FABP2 – Fatty acid-binding protein, intestinal in Sus scrofa

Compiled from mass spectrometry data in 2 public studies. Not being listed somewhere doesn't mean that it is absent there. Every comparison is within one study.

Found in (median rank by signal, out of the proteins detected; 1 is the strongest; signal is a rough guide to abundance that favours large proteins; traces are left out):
- jejunum  no. 56 of 3500 (1 study)
- jejunum  no. 72 of 1300 (1 study)
- stomach pylorus  no. 570 of 3000 (1 study)
- jejunum (Sus scrofa domesticus with Porcine epidemic diarrhea virus)  no. 550 of 1300 (1 study)

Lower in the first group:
- PEDV infection vs uninfected control, in jejunum of 7-day-old piglets: 11-fold (n=7)

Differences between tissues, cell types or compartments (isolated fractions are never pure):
- jejunum vs proximal colon, in gastrointestinal mucus of adult pig: 3.3-fold higher (n=3)